== Bos taurus Uncharacterized protein (LOC100847119) [F1MLW8] ==

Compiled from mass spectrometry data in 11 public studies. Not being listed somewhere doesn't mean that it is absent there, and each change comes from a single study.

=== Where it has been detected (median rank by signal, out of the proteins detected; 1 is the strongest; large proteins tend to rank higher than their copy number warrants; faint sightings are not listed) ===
blood plasma | rank 23 of 180 (1 study)
corpus luteum | rank 160 of 1700 (1 study)
milk | rank 65 of 290 (2 studies, 55 to 75)
sour cream (microbial community with Bos taurus) | rank 80 of 400 (1 study)
yogurt (microbial community with Bos taurus) | rank 160 of 580 (1 study)
milk (Bos mutus with Bos taurus) | rank 180 of 410 (1 study)
submandibular gland | rank 1600 of 3100 (1 study)

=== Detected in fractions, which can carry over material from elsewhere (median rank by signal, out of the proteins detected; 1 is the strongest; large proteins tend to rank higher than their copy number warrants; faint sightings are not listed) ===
infant formula, extracellular vesicles | rank 23 of 480 (1 study)
ovarian medulla, decellularized extracellular matrix | rank 110 of 2200 (1 study)
endometrium, decellularized extracellular matrix | rank 140 of 1900 (1 study)
ovarian cortex, decellularized extracellular matrix | rank 150 of 1900 (1 study)
blood serum, filter-retained particles | rank 130 of 1100 (1 study)
bone, hydroxylamine extract | rank 98 of 410 (1 study)
oviduct, decellularized extracellular matrix | rank 240 of 2500 (1 study)
heart, mitochondria | rank 630 of 3500 (1 study)